## TG 22:5_40:7

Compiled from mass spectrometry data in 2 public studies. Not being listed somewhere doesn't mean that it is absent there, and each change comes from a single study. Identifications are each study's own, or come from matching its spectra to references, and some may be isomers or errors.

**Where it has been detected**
* liver (Mus musculus); 1 study
* liver tumor (Mus musculus); 1 study

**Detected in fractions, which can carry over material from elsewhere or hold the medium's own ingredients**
* SH-SY5Y cells, endolysosomes (Homo sapiens); 1 study

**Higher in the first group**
* high fat diet vs control diet, both PBS injected [liver of adult male C57BL/6N mice]: 8-fold (n=4)
* tumor vs adjacent liver, high fat diet with diethylnitrosamine [hepatocellular carcinoma tumor tissue of adult male C57BL/6N mice vs liver of adult male C57BL/6N mice]: 3-fold (n=4)